Title: Plasmodium falciparum PF3D7_0317400 DNA replication complex GINS protein, putative

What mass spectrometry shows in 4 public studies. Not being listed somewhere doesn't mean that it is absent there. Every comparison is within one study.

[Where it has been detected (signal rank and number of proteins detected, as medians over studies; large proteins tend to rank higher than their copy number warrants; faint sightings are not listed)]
• gametocytes  #2600 of 4300 (1 study)
• cultured cells  #2400 of 3600 (1 study)
• asexual blood stage (Plasmodium falciparum with Homo sapiens)  #3600 of 5900 (1 study)

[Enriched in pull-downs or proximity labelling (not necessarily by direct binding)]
• anti-HA immunoprecipitates from Plasmodium falciparum DiCre clone II3 parasites in human erythrocytes at 16 h post-invasion; PfAP2-P-3HA pull-down vs control pull-down: quantified only in PfAP2-P-3HA IP (n=3)